Polysaccharide export protein (Amuc_1414), Akkermansia muciniphila

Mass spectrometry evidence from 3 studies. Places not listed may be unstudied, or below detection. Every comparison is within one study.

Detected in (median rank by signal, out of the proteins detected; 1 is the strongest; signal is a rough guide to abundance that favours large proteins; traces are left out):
  cultured cells; no. 470 of 950 (2 studies, 230 to 710)

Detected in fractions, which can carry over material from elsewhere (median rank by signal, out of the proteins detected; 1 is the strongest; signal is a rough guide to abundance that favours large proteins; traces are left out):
  cultured cells, extracellular vesicles; no. 160 of 1200 (1 study)

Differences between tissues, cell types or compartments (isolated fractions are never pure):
  secreted fractions of Akkermansia muciniphila culture medium | extracellular vesicles vs EV-free supernatant | 14× higher (n=3)